Insoluble protein fraction of day-6 versus day-0 adult wild-type Caenorhabditis elegans (rows 1–332 of 1993)

Aggregate-enriched insoluble protein fractions were collected from wild-type C. elegans at the start of adulthood and after six days, and compared by label-free mass spectrometry. Over this period worms finish most of their reproduction, and misfolded proteins increasingly accumulate in insoluble aggregates.

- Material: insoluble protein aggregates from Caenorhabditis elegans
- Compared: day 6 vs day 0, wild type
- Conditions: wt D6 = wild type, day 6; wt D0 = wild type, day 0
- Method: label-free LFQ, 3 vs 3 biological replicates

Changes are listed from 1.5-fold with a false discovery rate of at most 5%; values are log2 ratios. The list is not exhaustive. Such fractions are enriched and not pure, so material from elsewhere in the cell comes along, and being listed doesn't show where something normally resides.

Of 3819 proteins compared, 1008 were higher and 985 lower in “wt D6” than in “wt D0”.

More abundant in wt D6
Gene	Description	Log2 fold change	Same direction in
hsp-16.1	Heat shock protein Hsp-16.1/Hsp-16.11	+8.3	3/3
hsp-16.48	Heat shock protein Hsp-16.48/Hsp-16.49	+7.2	3/3
CELE_W01F3.2	Uncharacterized protein	+6.3	3/3
CELE_T19D12.4	VWFA domain-containing protein	+5.9	3/3
numr-2	PB1 domain-containing protein	+5.8	3/3
hch-1	Zinc metalloproteinase nas-34	+5.8	3/3
dod-19	IgGFc_binding domain-containing protein	+5.6	3/3
lys-7	Lysozyme-like protein 7	+5.4	3/3
CELE_ZK1055.6	Protein F37C4.5	+5.1	3/3
clec-266	C-type lectin domain-containing protein	+5.0	3/3
lro-1	Lysosome-Related Organelle protein	+5.0	3/3
tir-1	NAD(+) hydrolase tir-1	+4.9	3/3
perm-2	Secreted protein	+4.9	3/3
B0513.4	Transposase	+4.8	3/3
CELE_ZC373.2	Secreted protein	+4.8	3/3
cec-8	Chromo domain-containing protein	+4.8	3/3
pgp-6	p-GlycoProtein related	+4.8	3/3
srlf-7	SXP/RAL-2 family protein Ani s 5-like cation-binding domain-containing protein	+4.7	3/3
srlf-31	SXP/RAL-2 family protein Ani s 5-like cation-binding domain-containing protein	+4.7	3/3
ftn-1	Ferritin	+4.6	3/3
C04C11.1	SCP domain-containing protein	+4.6	3/3
perm-4	PERMeable eggshell	+4.4	3/3
K07C11.7	UPF0046 protein K07C11.7	+4.4	3/3
sym-1	Leucine-rich repeat-containing protein let-4	+4.4	3/3
gem-4	Nicotinic receptor-associated protein 1	+4.3	3/3
C08F11.12/Y45F10C.2	UPF0375 protein C08F11.12	+4.3	3/3
pnn-1	Pinin/SDK/MemA protein domain-containing protein	+4.3	3/3
tep-1	TEP1-F	+4.2	3/3
CELE_T09B4.5	Uncharacterized protein	+4.1	3/3
dao-5	Nucleolar protein dao-5	+4.0	3/3
sto-1	Stomatin-1	+4.0	3/3
kola-4	VWFA domain-containing protein	+3.9	3/3
CELE_ZK813.3	FIP (Fungus-Induced Protein) Related	+3.8	3/3
CELE_K10C3.4	Transmembrane protein 98	+3.8	3/3
nlp-31/nlp-28/nlp-30/…	Neuropeptide-like protein 31	+3.7	3/3
cht-1	Probable endochitinase	+3.6	3/3
stha-3	Conserved secreted protein	+3.6	3/3
ule-5	Uterine Lumin Expressed/locailized	+3.6	3/3
ule-2	Uterine Lumin Expressed/locailized	+3.6	3/3
y62h9a.3	Candidate secreted effector protein	+3.5	3/3
hsp-43	SHSP domain-containing protein	+3.5	3/3
ifa-4	Intermediate filament protein ifa-4	+3.5	3/3
gldi-4	ZZ-type domain-containing protein	+3.5	3/3
y62h9a.4	DUF4362 domain-containing protein	+3.5	3/3
CELE_M04F3.4	EF-hand domain-containing protein	+3.4	3/3
lec-11	Galectin	+3.3	3/3
B0507.8	Protein containing ALS2cr12 (ALS2CR12) signature	+3.3	3/3
brp-1	Bypass of Response to Pheromone in yeast	+3.3	3/3
htz-1	Histone H2A.V	+3.2	3/3
skpo-1	Peroxidase skpo-1	+3.2	3/3
rtfo-1	RNA polymerase-associated protein RTF1 homolog	+3.2	3/3
ttr-15	Transthyretin-like protein 15	+3.2	3/3
ttr-2	Transthyretin-like protein 2	+3.1	3/3
rnp-5	RRM domain-containing protein	+3.1	3/3
ule-1	Chitin-binding type-2 domain-containing protein	+3.1	3/3
cav-1	Caveolin-1	+3.1	3/3
his-39	Histone H2A/H2B/H3 domain-containing protein	+3.0	3/3
rsp-6	Probable splicing factor, arginine/serine-rich 6	+3.0	3/3
C18B2.4	GRAM domain-containing protein	+3.0	3/3
unc-84	Nuclear migration and anchoring protein unc-84	+2.9	3/3
crn-2	Deoxyribonuclease TATDN1	+2.9	3/3
CELE_F18A1.7	Chondroitin proteoglycan 4 domain-containing protein	+2.9	3/3
lipl-7	Lipase	+2.9	3/3
unc-59	Septin	+2.8	3/3
d1054.10	DUF1525 domain-containing protein	+2.8	3/3
baf-1	Barrier-to-autointegration factor 1	+2.8	3/3
ddo-3	D-aspartate oxidase 3	+2.8	3/3
C46C2.5	DUF19 domain-containing protein	+2.8	3/3
pho-14	Histidine acid phosphatase	+2.7	3/3
rsp-4	Probable splicing factor, arginine/serine-rich 4	+2.7	3/3
pkhm-2	RUN domain-containing protein	+2.7	3/3
CELE_ZK909.3	Guanosine-3',5'-bis(diphosphate) 3'-pyrophosphohydrolase MESH1	+2.7	3/3
lgl-1	LGL-1	+2.7	3/3
ttr-17	Transthyretin-like family protein	+2.6	3/3
his-74	Histone H3.3-like type 2	+2.6	3/3
col-119	Nematode cuticle collagen N-terminal domain-containing protein	+2.6	3/3
CELE_F42A10.6	MD-2-related lipid-recognition domain-containing protein	+2.6	3/3
ccg-1	Conserved Cysteine/Glycine domain protein	+2.6	3/3
noah-1	NOmpA Homolog (Drosophila nompA: no mechanoreceptor potential A)	+2.6	3/3
nex-2	Annexin	+2.6	3/3
pcp-5	Prolyl carboxy peptidase like protein 5	+2.6	3/3
tag-225	Putative metalloproteinase inhibitor tag-225	+2.6	3/3
T13F2.2	Putative RNA polymerase II transcriptional coactivator	+2.6	3/3

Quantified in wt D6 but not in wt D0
Gene	Description	Replicates detected
eol-1	Decapping nuclease	3/3
zak-1	Mitogen-activated protein kinase kinase kinase zak-1	3/3
CELE_W09G12.7	EF-hand domain-containing protein	3/3
CELE_ZK105.1	T20D4.11-like domain-containing protein	3/3
CELE_Y37D8A.19	Secreted protein	3/3
CELE_T05E12.3	BTB domain-containing protein	3/3
ddn-1	Protein containing ALS2cr12 (ALS2CR12) signature	3/3
his-71/his-72	Histone H3.3 type 1	3/3
let-526	ARID domain-containing protein	3/3
cpg-2	Chondroitin proteoglycan-2	3/3
cebp-1	CCAAT/enhancer-binding protein homolog 1	3/3
citk-2	Phorbol-ester/DAG-type domain-containing protein	3/3
tbb-6	Tubulin beta chain	3/3
dpy-14	COLlagen structural	3/3
hsp-16.2	Heat shock protein hsp-16.2	3/3
ndua-1	NADH dehydrogenase [ubiquinone] 1 alpha subcomplex subunit 1	3/3
CELE_F08G2.5	WW domain-containing protein	3/3
CELE_F14F9.4	IBR domain-containing protein	3/3
C07D10.5	PAP-associated domain-containing protein	3/3
nas-9	Zinc metalloproteinase nas-9	3/3
fncm-1	FANCM (Fanconi anemia complex component M) homolog	3/3
ttr-26	Transthyretin-like family protein	3/3
CELE_T28B11.1	F-box domain-containing protein	3/3
pals-37	Protein containing ALS2cr12 (ALS2CR12) signature	3/3
mbug-1	CUB-like domain-containing protein	3/3
cyp-13A5	Putative cytochrome P450 CYP13A5	3/3
bet-2	Bromo domain-containing protein	3/3
atat-2	Alpha-tubulin N-acetyltransferase 2	3/3
myrf-2	Myelin regulatory factor homolog 2	3/3
Y73F4A.2	DOMON domain-containing protein Y73F4A.2	3/3
CELE_Y73B6BL.27	CS domain-containing protein	3/3
R04B3.2	Putative N(4)-(beta-N-acetylglucosaminyl)-L-asparaginase	3/3
hsp-16.41	Heat shock protein Hsp-16.41	3/3
efhd-1	EF-hand domain-containing protein	3/3
ceh-39	Homeobox protein ceh-39	3/3
clec-41	Cubilin	3/3
CELE_F54E2.1	CUB_2 domain-containing protein	3/3
CELE_Y41C4A.32	Beta'-coat protein	3/3
K10B4.3	Protein melted homolog	3/3
egc-3	CHK kinase-like domain-containing protein	3/3
CELE_Y47H10A.5	Decapping nuclease	3/3
cbp-3	histone acetyltransferase	3/3
clec-146	C-type lectin domain-containing protein	3/3
pals-4	Protein containing ALS2cr12 (ALS2CR12) signature	3/3
vps-32.1	Charged multivesicular body protein 4b	3/3
C35E7.6	CABIT domain-containing protein	3/3
CELE_E04F6.8	Cuticle protein	3/3
valv-1	Cysteine-rich protein 1	3/3
cept-2	diacylglycerol cholinephosphotransferase	3/3
C34F11.8	Glycine-rich protein	3/3
CELE_H29C22.1	NTF2-like domain-containing protein	3/3
parg-2	Poly(ADP-ribose) glycohydrolase 2	3/3
CELE_K09E9.3	Transcription initiation factor TFIID subunit 5	3/3
CELE_T20D4.7	Thioredoxin domain-containing protein	3/3
knl-2	Kinetochore null protein 2	3/3
CELE_M60.4	MARVEL domain-containing protein	3/3
bet-1	Bromodomain-containing protein bet-1	3/3
pals-14	Protein containing ALS2cr12 (ALS2CR12) signature	3/3
pals-39	Protein containing ALS2cr12 (ALS2CR12) signature	3/3
fsn-1	F-box/SPRY domain-containing protein 1	3/3
lsm-8	U6 snRNA-associated Sm-like protein LSm8	3/3
CELE_F18C5.10	Uncharacterized protein	3/3
CELE_E04F6.9	Periplasmic protein	3/3
nosr-1	BZIP domain-containing protein	3/3
CELE_Y58A7A.4	IBR domain-containing protein	3/3
cest-2.2	Carboxylesterase type B domain-containing protein	3/3
R11F4.1	Probable glycerol kinase	3/3
CELE_Y45G5AM.3	FBA_2 domain-containing protein	3/3
C26G2.2	Hyphal_reg_CWP domain-containing protein	3/3
nsy-4	Clc-like protein	3/3
pad-2	GDP-fucose protein O-fucosyltransferase 2	3/3
ari-1.3	RBR-type E3 ubiquitin transferase	3/3
CELE_F29B9.8	Serpentine Receptor, class T	3/3
XG314	DM13 domain-containing protein	3/3
aat-3	Large neutral amino acids transporter small subunit 1	3/3
CELE_F14B8.4	Secreted protein	3/3
CELE_F22E12.1	BPTI/Kunitz inhibitor domain-containing protein	3/3
allo-1	Allophagy receptor allo-1	3/3
cest-2.1	Carboxylesterase type B domain-containing protein	3/3
C49C8.5	Fibrinogen C-terminal domain-containing protein	3/3
CELE_Y51H7C.13	CC domain-containing protein	3/3
CELE_T05A7.1	Uncharacterized protein	3/3
pals-32	Protein containing ALS2cr12 (ALS2CR12) signature	3/3

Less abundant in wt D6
Gene	Protein name	Log2 fold change	Same direction in
pud-3	5C820	-5.9	3/3
CELE_F40A3.6	Uncharacterized protein	-5.2	2/2
acox-1.2	Acyl-coenzyme A oxidase acox-1.2	-4.9	3/3
puf-5	Pumilio domain-containing protein 5	-4.9	3/3
tag-153	NOT2/NOT3/NOT5 C-terminal domain-containing protein	-4.7	2/2
fat-2	Delta(12) fatty acid desaturase fat-2	-4.7	3/3
CELE_F45D11.15	B30.2/SPRY domain-containing protein	-4.4	3/3
lin-41	Protein lin-41	-4.4	2/2
CELE_H06H21.8	CHK kinase-like domain-containing protein	-4.4	2/2
cpt-5	Choline/carnitine acyltransferase domain-containing protein	-4.3	3/3
fat-1	Omega-3 fatty acid desaturase fat-1	-4.1	3/3
pud-1.2	Up-regulated in Daf-2 domain-containing protein	-3.7	3/3
acdh-1	Short/branched chain specific acyl-CoA dehydrogenase, mitochondrial	-3.6	3/3
elo-2	Long chain fatty acid elongase 2	-3.6	2/2
ani-2	Anillin-like protein 2	-3.5	2/2
gst-10	Glutathione S-transferase P 10	-3.4	3/3
pud-2.1	Up-regulated in Daf-2 domain-containing protein	-3.3	3/3
CELE_Y61A9LA.10	Bms1-type G domain-containing protein	-3.3	3/3
fmo-5	Dimethylaniline monooxygenase	-3.3	3/3
plk-2	Serine/threonine-protein kinase plk-2	-3.3	3/3
xdh-1	xanthine dehydrogenase	-3.1	3/3
gld-1	Female germline-specific tumor suppressor gld-1	-3.1	3/3
CELE_T05E7.1	BAAT_C domain-containing protein	-3.1	3/3
ltah-1.2	Peptidase M1 leukotriene A4 hydrolase/aminopeptidase C-terminal domain-containing protein	-3.0	3/3
egc-2	CCHC-type domain-containing protein	-2.9	2/2
immt-1	MICOS complex subunit MIC60-1	-2.9	3/3
C30G12.2	DeHydrogenases, Short chain	-2.9	3/3
akap-1	KH domain-containing protein akap-1	-2.8	2/2
CELE_F08F3.4	L-threonine 3-dehydrogenase, mitochondrial	-2.7	3/3
ugt-47	Putative UDP-glucuronosyltransferase ugt-47	-2.6	3/3
pmt-1	Phosphoethanolamine N-methyltransferase 1	-2.6	3/3
msp-152/msp-63/msp-49/…	Major sperm protein 152	-2.6	3/3
dct-18	DAF-16/FOXO Controlled, germline Tumor affecting	-2.6	2/2
dhs-2	17-beta-hydroxysteroid dehydrogenase type 6	-2.5	3/3
sur-5	Acetoacetyl-CoA synthetase	-2.5	3/3
gld-2	Poly(A) RNA polymerase gld-2	-2.5	3/3
nsph-3.1	Nematode Specific Peptide family	-2.4	3/3
nola-3	Putative H/ACA ribonucleoprotein complex subunit 3	-2.4	3/3
tcc-1	Ribosome-binding protein 1	-2.4	3/3
ugt-22	UDP-glucuronosyltransferase	-2.4	3/3
immt-2	MICOS complex subunit MIC60-2	-2.4	3/3
R102.4	Uncharacterized protein R102.4	-2.3	3/3
dhs-25	(3R)-3-hydroxyacyl-CoA dehydrogenase	-2.3	3/3
hil-5	Histone H1.5	-2.3	3/3
pmt-2	Phosphoethanolamine N-methyltransferase 2	-2.3	3/3
C39B5.5	Cystatin domain-containing protein	-2.3	2/2
eppl-1	Ethanolamine-phosphate phospho-lyase homolog 1	-2.3	3/3
cchl-1	Probable holocytochrome-c-type synthase	-2.3	2/2
vit-1	Vitellogenin-1	-2.3	3/3
Y39B6A.33	Ribosome biogenesis protein NOP53	-2.2	3/3
clu-1	Clustered mitochondria protein homolog	-2.2	3/3
CELE_F49C12.7	CHK kinase-like domain-containing protein	-2.2	3/3
fbf-2	Fem-3 mRNA-binding factor 2	-2.2	2/2
ech-7	Probable enoyl-CoA hydratase, mitochondrial	-2.2	3/3
vig-1	Hyaluronan/mRNA-binding protein domain-containing protein	-2.2	3/3
prg-1	Piwi-like protein	-2.2	3/3
eef-1B.1	Probable elongation factor 1-beta/1-delta 1	-2.2	2/2
gst-26	glutathione transferase	-2.1	2/2
puf-11	PUM-HD domain-containing protein	-2.1	3/3
cth-1	cystathionine gamma-lyase	-2.1	3/3
cytb-5.2	Cytochrome b5 heme-binding domain-containing protein	-2.1	3/3
mct-4	Major facilitator superfamily (MFS) profile domain-containing protein	-2.1	3/3
cbl-1	plant cystathionine gamma-synthase	-2.1	3/3
gst-5	Probable glutathione S-transferase 5	-2.1	3/3
bcat-1	Branched-chain-amino-acid aminotransferase, cytosolic	-2.1	3/3
bas-1	Aromatic-L-amino-acid decarboxylase	-2.0	2/2
hprt-1	Hypoxanthine phosphoribosyltransferase	-2.0	3/3
CELE_Y46E12BL.2	Ribosomal RNA-processing protein 12-like conserved domain-containing protein	-2.0	3/3
gst-4	Glutathione S-transferase 4	-2.0	3/3
cisd-3.2	Iron-binding zinc finger CDGSH type domain-containing protein	-2.0	3/3
haf-6	Mitochondrial potassium channel ATP-binding subunit	-2.0	3/3
gly-8	Probable N-acetylgalactosaminyltransferase 8	-2.0	3/3
cyp-25a3	Cytochrome P450	-2.0	3/3
acs-2	Medium-chain acyl-CoA ligase ACSF2, mitochondrial	-2.0	3/3
CELE_F07A11.5	Ribokinase	-1.9	2/2
CELE_Y66D12A.19	ArgoN domain-containing protein	-1.9	3/3
pod-2	Acetyl-CoA carboxylase	-1.9	3/3
CELE_F38B6.4	Trifunctional purine biosynthetic protein adenosine-3	-1.9	3/3
fard-1	Fatty acyl-CoA reductase	-1.9	3/3
kat-1	Acetyl-CoA acetyltransferase homolog, mitochondrial	-1.9	3/3
fau-1	Ubiquitin-like domain-containing protein	-1.9	3/3
CELE_Y116A8C.27	ATP synthase mitochondrial F1 complex assembly factor 2	-1.9	3/3
C05C10.3	Probable succinyl-CoA:3-ketoacid coenzyme A transferase, mitochondrial	-1.9	3/3

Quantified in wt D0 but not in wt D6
Gene	Protein name	Replicates detected
K07E1.1	Probable inactive acireductone dioxygenase 2	3/3
pud-4	Up-regulated in Daf-2 domain-containing protein	3/3
klc-1	Kinesin light chain	3/3
CELE_Y38E10A.24	Complex I-B12	3/3
col-80	Putative cuticle collagen 80	3/3
irld-23	Receptor L-domain domain-containing protein	3/3
fat-3	Delta(6)-fatty-acid desaturase fat-3	3/3
col-92	Nematode cuticle collagen N-terminal domain-containing protein	3/3
bca-1	Beta carbonic anhydrase 1	3/3
abhd-3.2	Protein abhd-3.2	3/3
col-14	Cuticle collagen 14	3/3
C16C10.2	Probable U3 small nucleolar RNA-associated protein 11	3/3
gst-35	glutathione transferase	3/3
puf-3	PUM-HD domain-containing protein	3/3
fat-6	Delta(9)-fatty-acid desaturase fat-6	3/3
cox-7c	Cytochrome c oxidase polypeptide VIIc	3/3
C08F8.3	Uncharacterized protein	3/3
cat-4	GTP cyclohydrolase 1	3/3
CELE_F19B10.10	RING-type domain-containing protein	3/3
rga-4	Rho-GAP domain-containing protein	3/3
acdh-2	Short/branched chain specific acyl-CoA dehydrogenase, mitochondrial	3/3
lpd-9	LiPid Depleted	3/3
CELE_F23D12.11	GLOBIN domain-containing protein	3/3
daz-1	DAZ protein 1	3/3
CELE_K06A5.2	DUF389 domain membrane protein	3/3
CELE_F56B3.11	Mitochondrial import inner membrane translocase subunit Tim21	3/3
CELE_Y49F6B.2	Fcf2 pre-rRNA processing C-terminal domain-containing protein	3/3
cyk-7	Cytokinesis defective protein 7	3/3
gcy-5	Receptor-type guanylate cyclase gcy-5	3/3
CELE_T02D1.8	DUF4440 domain-containing protein	3/3
pxn-1	Peroxidasin homolog pxn-1	3/3
cdd-1	Cytidine deaminase	3/3
C34E10.10	rRNA-processing protein UTP23 homolog	3/3
msd-2	MSP domain-containing protein	3/3
smz-1	PDZ domain-containing protein	3/3
C26F1.3	Uncharacterized protein C26F1.3	3/3
lias-1	Lipoyl synthase, mitochondrial	3/3
abhd-3.1	AB hydrolase-1 domain-containing protein	3/3
CELE_Y39B6A.3	Iron-sulfur cluster assembly 1 homolog, mitochondrial	3/3
CELE_Y82E9BR.19	F-box domain-containing protein	3/3
gst-21	glutathione transferase	3/3
CELE_F26F12.3	IBR domain-containing protein	3/3
elo-5	Long chain fatty acid elongase 5	3/3
rpb-12	DNA-directed RNA polymerases I, II, and III subunit RPABC4	3/3
CELE_R07E3.1	Papain family cysteine protease	3/3
txdc-17	Thioredoxin domain-containing protein 17	3/3
cyp-25a1	Cytochrome P450	3/3
unc-16	JNK-interacting protein	3/3
puf-8	PUM-HD domain-containing protein	3/3
CELE_K08F4.3	Translocon-associated protein subunit beta	3/3
CELE_F56C9.6	ZM domain-containing protein	3/3
C05D2.8	DUF3598 domain-containing protein	3/3
metl-6	tRNA N(3)-methylcytidine methyltransferase	3/3
CELE_F36D3.4	Major sperm protein	3/3
avr-15	Ig-like domain-containing protein	3/3
CELE_R10E9.2	Major sperm protein	3/3
T23D8.3	Protein LTV1 homolog	3/3
dhp-1	Dihydropyrimidinase 1	3/3
ced-2	Cell death abnormality protein 2	3/3
F25B5.5	CDK5RAP1-like protein	3/3
CELE_D1086.17	TransThyretin-Related family domain	3/3
Q17898	Aminoacylase-1	3/3
CELE_F58A6.1	Delta(3,5)-Delta(2,4)-dienoyl-CoA isomerase, mitochondrial	3/3
CELE_F32B6.4	SH2 domain-containing protein	3/3
CELE_F35H10.6	Spindle and kinetochore-associated protein 2	3/3
CELE_Y37E11B.10	BRCT domain-containing protein	3/3
C45E5.1	Glycerol-3-phosphate phosphatase	3/3
CELE_Y41D4B.11	DUF1014-domain-containing protein	3/3
CELE_T07E3.3	DSBA-like thioredoxin domain-containing protein	3/3
Y39A1A.21	ATP synthase subunit C lysine N-methyltransferase	3/3
CELE_W06B4.2	N-acetyl-D-glucosamine kinase	3/3
CELE_F28H7.3	Fungal lipase-type domain-containing protein	3/3
cyp-25a2	Cytochrome P450	3/3
CELE_K11D9.3	Major facilitator superfamily (MFS) profile domain-containing protein	3/3
sqv-6	Xylosyltransferase sqv-6	3/3
CELE_Y18H1A.4	Histidine phosphatase family protein	3/3
puf-7/puf-6	Pumilio domain-containing protein 7	3/3
C48B4.10	Uncharacterized protein C48B4.10	3/3
C32H11.4	CUB-like domain-containing protein	3/3
poml-3	SMP-30/Gluconolactonase/LRE-like region domain-containing protein	3/3
ppat-1	Amidophosphoribosyltransferase	3/3
gex-4	GPN-loop GTPase 3	3/3
R12E2.11	Orotate phosphoribosyltransferase	3/3

The largest increases are in the small heat shock proteins HSP-16.1 and HSP-16.48, which bind aggregating proteins, together with many secreted and lysosome-related proteins. Germline regulators such as GLD-1, LIN-41, PUF-5 and PGL-1, and lipid desaturases and an elongase (FAT-1, FAT-2, ELO-2), drop. That decline fits the shrinking germline and reduced lipid synthesis after reproduction, so the comparison mixes aggregation with changes in tissue composition.